**SEC22B – SEC22 homolog B, vesicle trafficking protein (gene/pseudogene), Chlorocebus sabaeus [A0A0D9S5Z6]**

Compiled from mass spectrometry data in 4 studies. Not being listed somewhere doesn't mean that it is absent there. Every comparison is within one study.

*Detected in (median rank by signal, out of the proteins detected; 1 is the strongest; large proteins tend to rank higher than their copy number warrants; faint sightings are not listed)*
- COS-7 cells [rank 720 of 7900 (1 study)]
- Vero E6 cells (Chlorocebus sabaeus with Severe acute respiratory syndrome coronavirus 2) [rank 770 of 4400 (3 studies, 440 to 2500)]
- Vero E6 cells [rank 1700 of 5100 (2 studies, 590 to 2700)]